== Mus musculus Gstm3, Glutathione S-transferase Mu 3 ==

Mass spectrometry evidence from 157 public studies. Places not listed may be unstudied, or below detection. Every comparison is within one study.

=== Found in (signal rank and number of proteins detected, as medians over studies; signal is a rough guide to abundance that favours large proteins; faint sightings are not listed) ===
- intestinal organoids  #440 of 4600 (3 studies, 140 to 760)
- cecum  #460 of 4200 (1 study)
- jejunum  #550 of 4500 (4 studies, 160 to 1500)
- intestine  #770 of 6000 (4 studies, 620 to 3800)
- liver  #680 of 4500 (93 studies, middle half 350 to 1100)
- large intestine  #880 of 7300 (1 study)
- distal colon  #950 of 6000 (1 study)
- proximal colon  #1100 of 5900 (1 study)
- small intestine  #1200 of 6000 (2 studies, 810 to 1500)
- colon (Mus musculus with Citrobacter rodentium)  #1000 of 4700 (1 study)
- primary hepatocytes  #1100 of 4900 (2 studies, 600 to 1600)
- hepatocytes  #1000 of 3900 (5 studies, 160 to 1900)
- colon crypt stem cells  #770 of 1600 (1 study)
- colon absorptive progenitor cells  #880 of 1600 (1 study)
- colon  #1400 of 3700 (10 studies, middle half 830 to 1600)
- stomach  #2000 of 7700 (3 studies, 1900 to 4600)
- colonic mucus  #900 of 1500 (1 study)
- colon enterocytes  #960 of 1500 (1 study)
- pancreas  #2100 of 7400 (2 studies, 440 to 3900)
- nucleus accumbens  #990 of 1500 (1 study)
- epididymal white adipose tissue  #2200 of 6700 (2 studies, 350 to 4100)
- cerebellum  #2200 of 6800 (2 studies, 880 to 3600)
- small intestine epithelium  #1800 of 4200 (2 studies, 1100 to 2500)
- pancreatic cancer organoids  #2000 of 5100 (1 study)
- reprogrammed hepatocytes  #2000 of 3800 (1 study)
- ileum  #2600 of 6100 (1 study)
- embryonic stem cells  #2600 of 6000 (4 studies, 2000 to 4700)
- peritoneal mast cells  #2400 of 4700 (1 study)
- brain  #3000 of 7200 (4 studies, 130 to 5100)
- Paneth cells  #2400 of 4600 (1 study)
- kidney  #3400 of 8200 (2 studies, 3300 to 3600)
- gastric epithelial cells  #2500 of 4400 (1 study)
- Paneth cells (Mus musculus with Salmonella enterica)  #2600 of 4600 (1 study)
- lung  #3300 of 7400 (2 studies, 3000 to 3500)
- pancreatic epithelial cells  #2800 of 5400 (1 study)
- pelvis  #3200 of 6100 (1 study)
- forearm bone  #3300 of 6400 (1 study)
- femur  #3200 of 6200 (1 study)
- calvaria  #2800 of 4600 (1 study)
- cortical GFP-negative cells  #2900 of 4700 (1 study)
- colon epithelial cells  #3400 of 5800 (4 studies, 1900 to 4500)
- subcutaneous adipose tissue  #4200 of 8700 (1 study)
- visceral adipose tissue  #4800 of 8700 (1 study)
- astrocytes  #4100 of 6200 (1 study)

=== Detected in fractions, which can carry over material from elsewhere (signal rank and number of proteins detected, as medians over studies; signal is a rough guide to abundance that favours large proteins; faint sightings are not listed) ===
- intestinal organoids, mitochondria  #100 of 2700 (1 study)
- bone marrow, cytoplasm  #270 of 7300 (1 study)
- liver, membranes  #310 of 3500 (1 study)
- liver, cytoplasm  #440 of 6600 (1 study)
- liver, post-nuclear supernatant  #380 of 3800 (1 study)
- liver, extracellular matrix  #360 of 2800 (1 study)
- mesothelial cells, cytosol  #700 of 4200 (1 study)
- bone marrow, membranes  #1200 of 8500 (1 study)
- liver, nuclear extract  #1700 of 6500 (1 study)

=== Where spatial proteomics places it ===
- cytoplasm  liver

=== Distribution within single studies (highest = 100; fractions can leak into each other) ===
- liver 100, kidney 23, brain 13
- liver 100, kidney 23, brain 18
- liver 100, large intestine 22, small intestine 10, stomach 6, down to lung 4
- septum 100, hippocampus 91, striatum 89, tectum 73, down to cerebellum 39

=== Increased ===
- 46C mouse embryonic stem cells; 2i + LIF medium vs serum + LIF medium: 1.8-fold (n=2)
- mouse small intestinal organoids grown in culture; hymeglusin vs untreated control: 2-fold (n=3)
- mini-gut organoids grown from mouse Lgr5+ intestinal stem cells in Matrigel; differentiated enterocyte-like state (Wnt inhibition with IWP-2) vs crypt-like state (Wnt stimulation with CHIR99021): 12-fold (n=3)
- culture medium of mini-gut organoids grown from mouse Lgr5+ intestinal stem cells; differentiated enterocyte-like state (Wnt inhibition with IWP-2) vs crypt-like state (Wnt stimulation with CHIR99021): 19-fold (n=2)
- mini-gut organoids grown in Matrigel from mouse Lgr5+ intestinal stem cells; differentiated (Wnt inhibition, IWP-2) vs crypt-like (Wnt stimulation, CHIR99021): 12-fold (n=3)
- livers of 5-week-old HyD-LIR flox/flox mice; hepatocyte-specific HyD-LIR-Venus expression (Alb-Cre) vs HyD-LIR flox/flox control without Cre: 17-fold
- liver of mice; 2% cholesterol vs none, both Coasy ASO on CDAHFD: 1.7-fold (n=6)
- liver of mice fed a choline-deficient, L-amino acid-defined, high-fat diet; CGI-58 ASO vs control ASO, both on CDAHFD: 3.7-fold (n=6)
- liver of male C57BL/6 mice; CCl4 vs olive oil control: 1.6-fold (n=3)
- liver of LAP-tTA/tetO-MYC mice; MYC-driven hepatocellular carcinoma (MYC on) vs normal liver (MYC off): 1.7-fold (n=9)
- liver of adult C57BL/6 mice; NRF1 knockout vs control: 5.6-fold (n=12)
- liver of C57BL/6J mice; 4 weeks vs 1 week of age: 19-fold (n=10)
- livers of adult female mice after 24 h fasting; hepatocyte Tsc1 knockout with RagA GTP vs wild type: 4.8-fold (n=4)
- liver of aged male C57BL/6J mice; polypharmacy vs untreated control: 3.2-fold (n=8)
- cytoplasmic fraction of livers from 3-month-old C57BL/6 mice; hepatocyte-specific Atg7 knockout vs control: 43-fold
- cytoplasmic fraction of livers from 3-month-old C57BL/6 mice; hepatocyte Atg7 knockout with p62 S351A vs control: 23-fold
- cytoplasmic fraction of livers from 3-month-old C57BL/6 mice; hepatocyte Atg7 knockout with p62 T352A vs control: 5.2-fold
- liver of mice; partial hepatectomy vs control: 6.6-fold (n=7)
- liver of mice; with gut microbiota vs germ-free, both fed high linoleic safflower oil diet: 3.2-fold (n=5)
- liver of mice; with gut microbiota vs germ-free, both fed high oleic safflower oil diet: 2.6-fold (n=5)
- liver of adult male mice; fast food-mimicking diet vs low-fat diet, both at 22 °C for 24 weeks: 4.1-fold (n=6)
- liver of mice; high-fat diet vs normal chow diet: 2.4-fold (n=8)
- small intestinal crypts of young mice; dietary restriction vs ad libitum feeding: 2.2-fold (n=4)

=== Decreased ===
- whole aorta of Srf-floxed mice treated with tamoxifen; angiotensin II infusion vs no angiotensin II, in control mice: 1.8-fold (n=6)
- cecum of adult female C57BL/6J mice; germ-free vs conventional microbiota: 1.5-fold (n=7)
- colon of adult C57BL/6 mice; DSS-induced colitis vs healthy control: 1.6-fold (n=2)
- EpCAM+ colonic epithelial cells sorted from distal colon of C57BL/6 mice; wild-type C. rodentium-attached cells (6 dpi) vs uninfected: 3.6-fold (n=3)
- EpCAM+ colonic epithelial cells sorted from distal colon of C57BL/6 mice; CRM12 C. rodentium-attached cells (6 dpi) vs uninfected: 3.1-fold (n=3)
- distal colon of mice; treated vs untreated: 1.9-fold (n=8)
- duodenum of adult MCPT5Cre x ST2f/f mast cell ST2 conditional knockout mice; Hpb infection (day 14) vs naive, in mast cell ST2 cKO mice: 2.2-fold (n=4)
- mouse embryonic stem cells (E14TG2a) differentiated towards epiblast-like cells; 48 h of epiblast-like cell induction vs untreated: 3.3-fold (n=4)
- mouse E14Tg2a embryonic stem cells; serum/LIF steady state vs 2iL ground state: 2.6-fold (n=3)
- mouse E14Tg2a embryonic stem cells; epiblast-like stem cells (72 h) vs 2iL ground state: quantified only in 2iL ground state (n=3)
- mouse E14Tg2a embryonic stem cells; 2iL to serum/LIF for 1 day vs 2iL: quantified only in 2iL ground state (n=3)
- mouse E14Tg2a embryonic stem cells; 2iL to serum/LIF for 3 days vs 2iL: quantified only in 2iL ground state (n=3); this study has 2 more such comparisons
- epiblast-like cells differentiated for 48 h from mouse J1 embryonic stem cells vs naive mouse J1 embryonic stem cells cultured in 2i/LIF; epiblast-like cells (48 h differentiation) vs naive embryonic stem cells, both wild type: 1.9-fold (n=3)
- intestinal epithelial cells isolated from the colon of mice; wild-type Citrobacter rodentium infection vs uninfected: 1.9-fold (n=2)
- mitochondria-enriched fractions from early-passage intestinal organoids of C57BL/6 mice; Nrf2 knockout vs wild type: 5.6-fold (n=3)
- liver of mice; HPRT1 DsiRNA lipid nanoparticles vs no lipid nanoparticles, wild type: 1.9-fold (n=3)
- liver tissue of adult male C57BL/6N mice on a high-fat diet vs liver tissue of adult male C57BL/6N mice on a chow diet; high-fat diet vs chow diet, both vehicle-treated: 2-fold (n=3)
- liver of adult male C57BL/6J mice; high-fat diet vs normal chow diet: 5.3-fold (n=2)
- liver of adult male C57BL/6J mice; high-fat diet alternating with ketogenic diet vs high-fat diet alone: 2.8-fold (n=2)
- cytoplasmic fraction of livers from 3-month-old C57BL/6 mice; p62 T352A knock-in vs p62 wild type, both with hepatocyte Atg7 knockout: 9-fold
- liver of adult male CD2F1 mice; C26 tumour-bearing cachexia vs PBS control, both vehicle-treated: 1.7-fold (n=4)
- liver of mice; long-acting glucagon analogue vs vehicle, chow diet: 2.1-fold (n=4)
- liver of mice; treadmill exercise training vs sedentary, both on a high-fat diet: 2.8-fold (n=8)
- proximal colon of mice; treated vs untreated: 1.6-fold (n=8)

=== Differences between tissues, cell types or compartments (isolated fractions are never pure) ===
- Mus musculus; cerebellum vs frontal cortex: 1.9-fold lower (n=8)
- Mus musculus nuclear extract; kidney vs liver, ZT4: 33-fold lower (n=3)
- Mus musculus nuclear extract; kidney vs liver, ZT7: quantified only in Liver ZT7 (n=3)
- Mus musculus nuclear extract; kidney vs liver, ZT10: quantified only in Liver ZT10 (n=3)
- Mus musculus; Lgr5-high cells vs Lgr5-low cells: 2.6-fold lower (n=12)
- hepatocytes sorted by CD73 and E-cadherin from mouse liver; lobule layer 8 vs lobule layer 1: 8.9-fold lower (n=5)
- Mus musculus; liver vs brain: 7.8-fold higher (n=2)
- Mus musculus; liver vs brain: 5.5-fold higher (n=2)